Title: CHLRE_09g390763v5 (Uncharacterized protein), Chlamydomonas reinhardtii

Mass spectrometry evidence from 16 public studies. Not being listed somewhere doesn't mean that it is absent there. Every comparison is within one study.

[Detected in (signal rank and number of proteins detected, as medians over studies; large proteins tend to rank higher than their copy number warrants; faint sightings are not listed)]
- cultured cells [no. 770 of 2600 (12 studies, middle half 660 to 910)]

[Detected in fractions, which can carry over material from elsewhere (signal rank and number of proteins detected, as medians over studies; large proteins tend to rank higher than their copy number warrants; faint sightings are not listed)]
- cultured cells, lipid droplets [no. 40 of 390 (1 study)]
- cultured cells, membranes [no. 380 of 1800 (1 study)]
- cultured cells, thylakoid membranes [no. 340 of 1300 (1 study)]
- cultured cells, thylakoids [no. 580 of 2200 (1 study)]